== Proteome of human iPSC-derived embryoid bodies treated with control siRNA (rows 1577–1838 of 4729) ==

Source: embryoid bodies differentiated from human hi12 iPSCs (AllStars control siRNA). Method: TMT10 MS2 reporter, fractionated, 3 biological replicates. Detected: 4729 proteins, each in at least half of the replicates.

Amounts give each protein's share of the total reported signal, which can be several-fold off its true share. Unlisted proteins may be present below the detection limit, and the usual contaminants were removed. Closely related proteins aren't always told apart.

Serine/threonine-protein kinase OSR1 (OXSR1): 0.014%; Rho-related GTP-binding protein RhoG (RHOG): 0.014%; Pre-rRNA-processing protein TSR1 homolog (TSR1): 0.014%; U6 snRNA-associated Sm-like protein LSm6 (LSM6): 0.014%; Golgin subfamily A member 4 (GOLGA4): 0.014%; E3 ubiquitin-protein ligase BRE1A (RNF20): 0.014%; AP-2 complex subunit alpha-2 (AP2A2): 0.014%; Importin-4 (IPO4): 0.014%; Peptidyl-prolyl cis-trans isomerase-like 4 (PPIL4): 0.014%; Proline-, glutamic acid- and leucine-rich protein 1 (PELP1): 0.014%.
Glycylpeptide N-tetradecanoyltransferase 1 (NMT1): 0.014%; Lactadherin (MFGE8): 0.014%; Glyoxylate reductase/hydroxypyruvate reductase (GRHPR): 0.014%; NADH dehydrogenase [ubiquinone] 1 alpha subcomplex assembly factor 2 (NDUFAF2): 0.014%; Lysine-specific demethylase 3B (KDM3B): 0.014%; Adapter molecule crk (CRK): 0.014%; Lipase maturation factor 1 (LMF1): 0.014%; Protein-glutamine gamma-glutamyltransferase 2 (TGM2): 0.014%; Non-histone chromosomal protein HMG-17 (HMGN2): 0.014%; Cytoplasmic dynein 1 intermediate chain 2 (DYNC1I2): 0.014%.
RNA-binding protein 8A (RBM8A): 0.014%; Ras suppressor protein 1 (RSU1): 0.014%; NADH dehydrogenase [ubiquinone] flavoprotein 1, mitochondrial (NDUFV1): 0.014%; Protein phosphatase 1 regulatory subunit 7 (PPP1R7): 0.014%; N-alpha-acetyltransferase 50 (NAA50): 0.014%; KIF-binding protein (KIFBP): 0.014%; Peptidylprolyl isomerase domain and WD repeat-containing protein 1 (PPWD1): 0.014%; Kinetochore protein NDC80 homolog (NDC80): 0.014%; Erlin-1 (ERLIN1): 0.014%; Protein transport protein Sec16A (SEC16A): 0.014%.
Phosphoenolpyruvate carboxykinase [GTP], mitochondrial (PCK2): 0.014%; N(G),N(G)-dimethylarginine dimethylaminohydrolase 1 (DDAH1): 0.014%; Outer mitochondrial transmembrane helix translocase (ATAD1): 0.014%; Integrin beta-5 (ITGB5): 0.014%; Deoxyribose-phosphate aldolase (DERA): 0.014%; ATP synthase F(0) complex subunit g, mitochondrial (ATP5MG): 0.014%; SWI/SNF-related matrix-associated actin-dependent regulator of chromatin subfamily A member 1 (SMARCA1): 0.014%; U5 small nuclear ribonucleoprotein 40 kDa protein (SNRNP40): 0.014%; SCY1-like protein 2 (SCYL2): 0.014%; Arf-GAP domain and FG repeat-containing protein 1 (AGFG1): 0.014%.
1,4-alpha-glucan-branching enzyme (GBE1): 0.014%; Eukaryotic translation initiation factor 3 subunit J (EIF3J): 0.014%; Spliceosome-associated protein CWC27 homolog (CWC27): 0.014%; Barrier-to-autointegration factor (BANF1): 0.014%; Protein lin-7 homolog C (LIN7C): 0.014%; Drebrin-like protein (DBNL): 0.014%; Ubiquitin-fold modifier 1 (UFM1): 0.014%; PHD finger protein 6 (PHF6): 0.014%; Dihydropteridine reductase (QDPR): 0.014%; Profilin-2 (PFN2): 0.014%.
Replication factor C subunit 1 (RFC1): 0.014%; Golgi reassembly-stacking protein 2 (GORASP2): 0.014%; Small ribosomal subunit protein eS26 (RPS26/RPS26P11): 0.014%; Histone acetyltransferase p300 (EP300): 0.014%; Vesicle-associated membrane protein-associated protein B/C (VAPB): 0.014%; Charged multivesicular body protein 4b (CHMP4B): 0.014%; Stomatin-like protein 2, mitochondrial (STOML2): 0.014%; PH-interacting protein (PHIP): 0.014%; Ankyrin repeat domain-containing protein 17 (ANKRD17): 0.014%; Protein arginine N-methyltransferase 3 (PRMT3): 0.014%.
Nucleus accumbens-associated protein 1 (NACC1): 0.014%; THO complex subunit 3 (THOC3): 0.014%; Microfibrillar-associated protein 1 (MFAP1): 0.014%; MYG1 exonuclease (MYG1): 0.014%; Translin-associated protein X (TSNAX): 0.014%; Serine hydroxymethyltransferase, cytosolic (SHMT1): 0.014%; KRR1 small subunit processome component homolog (KRR1): 0.014%; G-rich sequence factor 1 (GRSF1): 0.014%; E3 ubiquitin ligase RNF121 (RNF121/RNF175): 0.014%; Synapse-associated protein 1 (SYAP1): 0.014%.
Cystatin-B (CSTB): 0.014%; Programmed cell death protein 4 (PDCD4): 0.014%; Paired amphipathic helix protein Sin3a (SIN3A): 0.014%; Cullin-4A (CUL4A): 0.014%; DnaJ homolog subfamily C member 10 (DNAJC10): 0.014%; Cathepsin L2 (CTSV): 0.013%; Dynactin subunit 4 (DCTN4): 0.013%; NudC domain-containing protein 1 (NUDCD1): 0.013%; Malignant T-cell-amplified sequence 1 (MCTS1/MCTS2): 0.013%; Spermatid perinuclear RNA-binding protein (STRBP): 0.013%.
Transcription intermediary factor 1-alpha (TRIM24): 0.013%; Neprilysin (MME): 0.013%; Nucleoporin NUP188 (NUP188): 0.013%; Guanine nucleotide-binding protein G(s) subunit alpha isoforms short (GNAS): 0.013%; Pre-mRNA-splicing factor RBM22 (RBM22): 0.013%; Ankyrin-3 (ANK3): 0.013%; Ribosome biogenesis protein BMS1 homolog (BMS1): 0.013%; CD166 antigen (ALCAM): 0.013%; DNA repair protein XRCC1 (XRCC1): 0.013%; Peptidyl-prolyl cis-trans isomerase-like 1 (PPIL1): 0.013%.
WD repeat-containing protein 82 (WDR82): 0.013%; Striatin-4 (STRN4): 0.013%; Coiled-coil domain-containing protein 6 (CCDC6): 0.013%; Alpha-endosulfine (ENSA): 0.013%; Protein ELYS (AHCTF1): 0.013%; RNA-binding protein 27 (RBM27): 0.013%; Replication factor C subunit 5 (RFC5): 0.013%; Nucleoporin Nup37 (NUP37): 0.013%; NAD-dependent malic enzyme, mitochondrial (ME2): 0.013%; Proteasome assembly chaperone 1 (PSMG1): 0.013%.
Probable ATP-dependent RNA helicase DDX20 (DDX20): 0.013%; Clathrin light chain A (CLTA): 0.013%; Acyl-protein thioesterase 1 (LYPLA1): 0.013%; Cystathionine gamma-lyase (CTH): 0.013%; Nuclear pore glycoprotein p62 (NUP62): 0.013%; Mitochondrial glutamate carrier 1 (SLC25A22): 0.013%; Platelet-activating factor acetylhydrolase IB subunit alpha1 (PAFAH1B3): 0.013%; Cdc42-interacting protein 4 (TRIP10): 0.013%; N-acetylglucosamine-6-sulfatase (GNS): 0.013%; Vasodilator-stimulated phosphoprotein (VASP): 0.013%.
Inosine triphosphate pyrophosphatase (ITPA): 0.013%; BOS complex subunit NCLN (NCLN): 0.013%; Large ribosomal subunit protein eL37 (RPL37): 0.013%; Symplekin (SYMPK): 0.013%; Exocyst complex component 1 (EXOC1): 0.013%; Intersectin-1 (ITSN1): 0.013%; Mitochondrial-processing peptidase subunit alpha (PMPCA): 0.013%; Exocyst complex component 7 (EXOC7): 0.013%; Calretinin (CALB2): 0.013%; Protein transport protein Sec61 subunit beta (SEC61B): 0.013%.
Signal peptidase complex subunit 3 (SPCS3): 0.013%; 3-hydroxyisobutyryl-CoA hydrolase, mitochondrial (HIBCH): 0.013%; Rho guanine nucleotide exchange factor 2 (ARHGEF2): 0.013%; Very-long-chain enoyl-CoA reductase (TECR): 0.013%; pre-mRNA 3' end processing protein WDR33 (WDR33): 0.013%; Protein PRRC1 (PRRC1): 0.013%; CDGSH iron-sulfur domain-containing protein 2 (CISD2): 0.013%; Protein unc-45 homolog A (UNC45A): 0.013%; ADP-ribosylation factor-like protein 2 (ARL2): 0.013%; Endophilin-B1 (SH3GLB1): 0.013%.
cAMP-dependent protein kinase type I-alpha regulatory subunit (PRKAR1A): 0.013%; Acyl-coenzyme A thioesterase 13 (ACOT13): 0.013%; Coiled-coil domain-containing protein 86 (CCDC86): 0.013%; SH2/SH3 adapter protein NCK1 (NCK1): 0.013%; Prefoldin subunit 1 (PFDN1): 0.013%; Calcium-binding protein 39 (CAB39): 0.013%; N-alpha-acetyltransferase 25, NatB auxiliary subunit (NAA25): 0.013%; CYFIP-related Rac1 interactor B (CYRIB): 0.013%; Glycogen [starch] synthase, muscle (GYS1): 0.013%; ERO1-like protein alpha (ERO1A): 0.013%.
Adenylate kinase 4, mitochondrial (AK4): 0.013%; Dual E2 ubiquitin-conjugating enzyme/E3 ubiquitin-protein ligase BIRC6 (BIRC6): 0.013%; Acyl-CoA 6-desaturase (FADS2): 0.013%; Twinfilin-1 (TWF1): 0.013%; Ubiquitin carboxyl-terminal hydrolase 24 (USP24): 0.013%; ATP-dependent RNA helicase DHX29 (DHX29): 0.013%; Interferon-inducible double-stranded RNA-dependent protein kinase activator A (PRKRA): 0.013%; Protein FAM136A (FAM136A): 0.013%; Dual specificity mitogen-activated protein kinase kinase 1 (MAP2K1): 0.013%; Disintegrin and metalloproteinase domain-containing protein 10 (ADAM10): 0.013%.
AH receptor-interacting protein (AIP): 0.013%; Protein O-mannosyl-transferase TMTC3 (TMTC3): 0.013%; CLIP-associating protein 1 (CLASP2): 0.013%; Metallothionein-2 (MT2A): 0.013%; Sorbitol dehydrogenase (SORD): 0.013%; BAG family molecular chaperone regulator 3 (BAG3): 0.013%; Zinc finger protein ubi-d4 (DPF2): 0.012%; NADH dehydrogenase [ubiquinone] 1 beta subcomplex subunit 3 (NDUFB3): 0.012%; U3 small nucleolar RNA-associated protein 4 homolog (UTP4): 0.012%; Hydroxymethylglutaryl-CoA lyase, mitochondrial (HMGCL): 0.012%.
Exosome complex component CSL4 (EXOSC1): 0.012%; Glutamine amidotransferase-like class 1 domain-containing protein 3, mitochondrial (GATD3): 0.012%; Mitochondrial-processing peptidase subunit beta (PMPCB): 0.012%; Glutathione peroxidase 1 (GPX1): 0.012%; Lysosomal protective protein (CTSA): 0.012%; RNA polymerase II subunit A C-terminal domain phosphatase SSU72 (SSU72): 0.012%; Retinol dehydrogenase 11 (RDH11): 0.012%; Cell division cycle protein 27 homolog (CDC27): 0.012%; Dynamin-like GTPase OPA1, mitochondrial (OPA1): 0.012%; WD repeat-containing protein 5 (WDR5): 0.012%.
Lysosome membrane protein 2 (SCARB2): 0.012%; Disco-interacting protein 2 homolog B (DIP2B): 0.012%; 3'(2'),5'-bisphosphate nucleotidase 1 (BPNT1): 0.012%; Retinoid-inducible serine carboxypeptidase (SCPEP1): 0.012%; Proteasome subunit beta type-3 (PSMB3): 0.012%; Elongator complex protein 1 (ELP1): 0.012%; Lipopolysaccharide-responsive and beige-like anchor protein (LRBA): 0.012%; Clusterin (CLU): 0.012%; Syntaxin-binding protein 2 (STXBP2): 0.012%; Dolichyl-diphosphooligosaccharide--protein glycosyltransferase subunit MAGT1 (MAGT1): 0.012%.
Regulation of nuclear pre-mRNA domain-containing protein 1B (RPRD1B): 0.012%; Ganglioside GM2 activator (GM2A): 0.012%; Alpha-galactosidase A (GLA): 0.012%; Ubiquitin-conjugating enzyme E2 G1 (UBE2G1): 0.012%; Replication factor C subunit 3 (RFC3): 0.012%; Serine/threonine-protein kinase Nek9 (NEK9): 0.012%; Fatty acid-binding protein, brain (FABP7): 0.012%; Translocon-associated protein subunit alpha (SSR1): 0.012%; Methylosome subunit pICln (CLNS1A): 0.012%; Ubiquitin carboxyl-terminal hydrolase isozyme L3 (UCHL3): 0.012%.
Endoplasmic reticulum transmembrane helix translocase (ATP13A1): 0.012%; Elongator complex protein 2 (ELP2): 0.012%; Kinesin-like protein KIF23 (KIF23): 0.012%; Small ribosomal subunit protein mS39 (PTCD3): 0.012%; 14-3-3 protein sigma (SFN): 0.012%; MYND-type zinc finger-containing chromatin reader ZMYND8 (ZMYND8): 0.012%; Enoyl-CoA delta isomerase 2 (ECI2): 0.012%; KH domain-containing RNA-binding protein QKI (QKI): 0.012%; Twinfilin-2 (TWF2): 0.012%; Signal peptidase complex subunit 2 (SPCS2): 0.012%.
Immunity-related GTPase family Q protein (IRGQ): 0.012%; Squalene monooxygenase (SQLE): 0.012%; Isochorismatase domain-containing protein 1 (ISOC1): 0.012%; Large ribosomal subunit protein mL44 (MRPL44): 0.012%; Pumilio homolog 1 (PUM1): 0.012%; Deoxyribonuclease TATDN1 (TATDN1): 0.012%; GrpE protein homolog 1, mitochondrial (GRPEL1): 0.012%; ATPase GET3 (GET3): 0.012%; Serpin B6 (SERPINB6): 0.012%; ESF1 homolog (ESF1): 0.012%.
Cell division cycle protein 16 homolog (CDC16): 0.012%; Zinc finger CCCH domain-containing protein 14 (ZC3H14): 0.012%; Rho GTPase-activating protein 17 (ARHGAP17): 0.012%; Phosducin-like protein 3 (PDCL3): 0.012%; FIP1L1: 0.012%; Ubiquitin thioesterase OTUB1 (OTUB1): 0.012%; 45 kDa calcium-binding protein (SDF4): 0.012%; Adenylate kinase isoenzyme 1 (AK1): 0.012%; Emerin (EMD): 0.012%; Methylmalonyl-CoA mutase, mitochondrial (MMUT): 0.012%.
Peptidyl-prolyl cis-trans isomerase NIMA-interacting 4 (PIN4): 0.012%; V-type proton ATPase subunit d 1 (ATP6V0D1): 0.012%; General transcription factor IIF subunit 1 (GTF2F1): 0.012%; Glutamine synthetase (GLUL): 0.012%; Ubiquitin-like protein NEDD8 (NEDD8): 0.012%; Ubiquilin-1 (UBQLN1): 0.012%; Acyl-coenzyme A thioesterase 9, mitochondrial (ACOT9): 0.012%; U3 small nucleolar RNA-associated protein 15 homolog (UTP15): 0.012%; NADH dehydrogenase [ubiquinone] iron-sulfur protein 3, mitochondrial (NDUFS3): 0.012%; ATP-dependent RNA helicase DDX39A (DDX39A): 0.012%.
Glucose 1,6-bisphosphate synthase (PGM2L1): 0.012%; Periodic tryptophan protein 2 homolog (PWP2): 0.012%; NADH dehydrogenase [ubiquinone] iron-sulfur protein 2, mitochondrial (NDUFS2): 0.012%; Caspase-3 (CASP3): 0.012%; Tetratricopeptide repeat protein 27 (TTC27): 0.012%; Peroxiredoxin-like 2A (PRXL2A): 0.012%; Adapter SH3BGRL (SH3BGRL): 0.012%; Alpha-adducin (ADD1): 0.012%; Protein SAAL1 (SAAL1): 0.012%; Signal transducing adapter molecule 1 (STAM): 0.012%.
Thioredoxin-related transmembrane protein 2 (TMX2): 0.012%; Serine/arginine-rich splicing factor 11 (SRSF11): 0.012%; Eukaryotic translation initiation factor 3 subunit K (EIF3K): 0.012%; Septin-10 (SEPTIN10): 0.012%; Triokinase/FMN cyclase (TKFC): 0.012%; Cleavage and polyadenylation specificity factor subunit 7 (CPSF7): 0.012%; mRNA export factor RAE1 (RAE1): 0.012%; ADP-ribosylation factor 5 (ARF5): 0.012%; COP9 signalosome complex subunit 6 (COPS6): 0.012%; Translocon-associated protein subunit delta (SSR4): 0.012%.
Tetratricopeptide repeat protein 1 (TTC1): 0.012%; Inositol monophosphatase 1 (IMPA1): 0.012%; Peripheral plasma membrane protein CASK (CASK): 0.011%; Flotillin-1 (FLOT1): 0.011%; Guanine nucleotide-binding protein G(I)/G(S)/G(O) subunit gamma-5 (GNG5): 0.011%; Ribosome biogenesis protein WDR12 (WDR12): 0.011%; Nucleoredoxin (NXN): 0.011%; Splicing factor 3B subunit 6 (SF3B6): 0.011%; Glycogenin-2 (GYG2): 0.011%; Protein FAM98A (FAM98A): 0.011%.
Large ribosomal subunit protein mL37 (MRPL37): 0.011%; Cyclin-dependent kinases regulatory subunit 1 (CKS1B): 0.011%.